TG 60:9

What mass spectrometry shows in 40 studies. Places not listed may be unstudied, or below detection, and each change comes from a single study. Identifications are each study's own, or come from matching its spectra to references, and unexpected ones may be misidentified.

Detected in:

  blood plasma (Homo sapiens) — 6 studies
  liver (Mus musculus) — 6 studies
  blood serum (Homo sapiens) — 4 studies
  heart (Mus musculus) — 3 studies
  Huh-7 Lok cells (Homo sapiens) — 2 studies
  kidney (Mus musculus) — 2 studies
  skeletal muscle (Mus musculus) — 2 studies
  GSC 8-11 cells (Homo sapiens) — 1 study
  pancreatic cyst fluid (Homo sapiens) — 1 study
  BT-549 cells (Homo sapiens) — 1 study
  subcutaneous adipose tissue (Homo sapiens) — 1 study
  visceral adipose tissue (Homo sapiens) — 1 study
  prostate (Homo sapiens) — 1 study
  hepatocytes (Homo sapiens) — 1 study
  aortic valve (Homo sapiens) — 1 study
  frontal cortex (Homo sapiens) — 1 study
  Hep3B cells (Homo sapiens) — 1 study
  retina (Mus musculus) — 1 study
  sciatic nerve (Mus musculus) — 1 study
  blood plasma (Mus musculus) — 1 study
  macrophages (Mus musculus) — 1 study
  epididymal adipose tissue (Mus musculus) — 1 study
  cerebral cortex (Mus musculus) — 1 study
  blood serum (Mus musculus) — 1 study
  liver tumor (Mus musculus) — 1 study
  blood plasma (Rattus norvegicus) — 1 study
  supraspinatus muscle (Rattus norvegicus) — 1 study
  distal colon (Rattus norvegicus) — 1 study
  colon (Rattus norvegicus) — 1 study
  intestinal neoplasm (Rattus norvegicus) — 1 study
  blood serum (Rattus norvegicus) — 1 study

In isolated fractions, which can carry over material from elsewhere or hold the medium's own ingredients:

  frontal cortex, extracellular vesicles (Homo sapiens) — 1 study

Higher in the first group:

  tricuspid aortic valve tissue from female patients with fibro-calcific aortic valve disease | fibrotic vs mildly diseased section | 3.4× (n=6)
  tricuspid aortic valve tissue from female patients with fibro-calcific aortic valve disease | calcific vs mildly diseased section | 2.8× (n=6)
  bicuspid aortic valve tissue from male patients with fibro-calcific aortic valve disease | calcific vs mildly diseased section | 3.3× (n=4)
  human BT-549 breast cancer cells | eleostearic acid (25 µM, 8 h) vs vehicle, both with non-targeting siRNA | 1.8× (n=3)
  distal colon of rats | fish oil vs no fish oil, without tumor | 2.6× (n=3)
  human Hep3B cells expressing wild-type PNPLA3 | oleic acid (24 h) vs basal medium, in wild-type PNPLA3 cells | 2.8× (n=12)
  human Hep3B cells expressing PNPLA3(I148M) | oleic acid (24 h) vs basal medium, in PNPLA3(I148M) cells | 2.3× (n=12)
  left supraspinatus muscle of rats | 10 days after rotator cuff tear vs before tear | 2.4× (n=5)
  left supraspinatus muscle of rats | 30 days after rotator cuff tear vs before tear | 2.4× (n=5)
  left supraspinatus muscle of rats | 60 days after rotator cuff tear vs before tear | 3× (n=5)

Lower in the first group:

  plasma of female mice with experimental autoimmune encephalomyelitis | lauric acid-rich diet vs normal chow, both with vehicle | 3.5× (n=9)
  cultured primary human hepatocytes | fatty acid-enriched medium vs untreated | 2.3× (n=4)